# Schizosaccharomyces pombe SPAC589.09 (CRAL-TRIO domain-containing protein C589.09, mitochondrial) [Q9HDZ5]

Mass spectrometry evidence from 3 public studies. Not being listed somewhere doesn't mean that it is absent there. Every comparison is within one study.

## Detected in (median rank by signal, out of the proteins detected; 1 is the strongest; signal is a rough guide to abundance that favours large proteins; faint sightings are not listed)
cultured cells	#1400 of 3600 (1 study)

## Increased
fission yeast p41-nmt1:slp1 cells grown in EMM | thiamine (5 h, slp1 repression) vs 0 h | 1.6× (n=4)
fission yeast p41-nmt1:slp1 cells grown in EMM | thiamine (6 h, slp1 repression) vs 0 h | 1.7× (n=4)

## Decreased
Schizosaccharomyces pombe whole-cell lysates | phosphate-free medium for 12 h vs before starvation | 1.3×